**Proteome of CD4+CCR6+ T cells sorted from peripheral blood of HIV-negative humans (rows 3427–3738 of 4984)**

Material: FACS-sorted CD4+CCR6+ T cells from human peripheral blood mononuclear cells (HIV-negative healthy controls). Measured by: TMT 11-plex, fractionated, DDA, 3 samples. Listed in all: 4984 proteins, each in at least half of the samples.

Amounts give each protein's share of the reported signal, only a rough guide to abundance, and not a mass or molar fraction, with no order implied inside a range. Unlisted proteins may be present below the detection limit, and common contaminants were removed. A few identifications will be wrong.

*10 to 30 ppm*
ABHD12
ACTR5
ADARB1
AFG2A
AFP
ALG12
AOC3
ARAF
ARFGEF2
ARID2
ASDURF
ASPSCR1
ATG7
ATP11B
ATP1B1
BCAS3
BCL7C
BID
BNIP1
BORCS7
BTN3A3
BZW2
CACTIN
CARD19
CCDC43
CCDC6
CCNK
CCZ1B
CD58
CENPV
CEP250
CHGA
CHKB
CHMP3
CHP1
CIAO2A
CLU
CNOT2
COMMD3
COMMD4
COMMD5
COQ9
CROCC2
CSNK1G2
CWC22
CYBA
CYFIP1
CYTIP
DCTPP1
DERL1
DES
DPM3
DTNBP1
EEIG1
EMC2
ENDOG
ERG28
ERI1
ERLEC1
ESF1
EVC
EXOC1
EXOC8
EXOSC6
EXT2
FAM169A
FCHO1
FCHSD1
FNBP4
FXN
GATD1
GGA3
GK
GM2A
GNB1L
GNL2
GNLY
GNPDA2
GNPNAT1
GOLGA2
GOSR1
GPD1
GRN
GRSF1
GSK3B
GSTZ1
GTF2E2
H2BC26
HDAC3
HIP1R
HIRIP3
HLA-DRB1
HMGN5
HSPA14
IDI1
IDS
IDUA
IGFBP3
IGHA1
IMP3
INPP4B
INTS11
INTS2
INTS4
IPO4
IRF2
ITGA2
ITGA5
ITPR2
KDM5A
KLHL22
KPNA1
KPNA4
KRTDAP
L2HGDH
LARP4B
LARS2
LAT
LDB1
LECT2
LEO1
LGALS8
LIME1
LLGL1
LRRC8C
LRWD1
LY9
LYN
MAN1A2
MARCKSL1
MED1
MED20
MEMO1
METTL13
METTL26
MGAT2
MIA3
MIDEAS
MKRN2
MLKL
MMTAG2
MOCS3
MPC2
MPV17
MRPL17
MRPL19
MRPL21
MRPL22
MRPL23
MRPL27
MRPL32
MRPL58
MRPS12
MRPS16
MRPS2
MRPS27
MSH3
MT-ND5
MTCH1
MTHFS
MTMR12
MTX1
NAA16
NAA25
NACC1
NCALD
NCEH1
NCK2
NCOA7
NDE1
NDUFA3
NEMF
NFATC3
NHEJ1
NMRAL1
NOP14
NOP9
NR3C1
NRCAM
NRP2
NUDT4
ODF2
OIT3
ORC3
ORC5
OSBPL9
OTUD4
PAIP1
PAXBP1
PCYOX1L
PDCL3
PDPK1
PEX14
PHF10
PHF11
PIGK
PLBD1
PLCD1
PNO1
PNPO
POLR1A
POLR2D
PPAN
PPOX
PPP1R11
PPP1R12C
PPP2R5C
PRKAG1
PRXL2B
PSMB7
PSME3IP1
PSMG2
PTGR3
PTPN2
PTPN22
PTPRA
PTPRE
PTPRM
PTTG1IP
PUM1
RAB11FIP1
RAB39B
RABEPK
RABGGTB
RALGAPB
RBM33
RBM4
RBM5
RFC5
RFK
RING1
RNF2
RNF214
RPS6KA4
RRAS2
RRM1
RRP1
SATB1
SCAMP3
SCARB2
SDCBP
SDE2
SDF2L1
SDR39U1
SELENOM
SENP1
SHBG
SHPK
SIGIRR
SLC25A4
SMAD2
SMARCC1
SNAPIN
SNTB2
SP140
SP4
SPART
SPAST
SPIN1
SPTBN5
SPTLC1
SQSTM1
SRSF2
STK38L
STX17
SULT1A1
SYNGR2
TAF4
TAMM41
TARS2
TBC1D9B
TDRD7
TEX264
TG
TGFBR2
TIE1
TIMM10B
TNC
TNXB
TPK1
TRAC
TRAPPC11
TRAPPC13
TRAPPC5
TUBA1C
TWF1
TXLNG
UBE2D1
UBE4B
UBQLN4
UHRF2
UQCC1
UQCRH
URM1
USF1
USP19
UTP15
UTP4
VPS25
VPS35L
VPS37A
VRK3
VSIR
WDR11
WDR26
WDR81
YPEL5
YTHDC2
ZFAND1
ZNF24
ZNF622
ZZZ3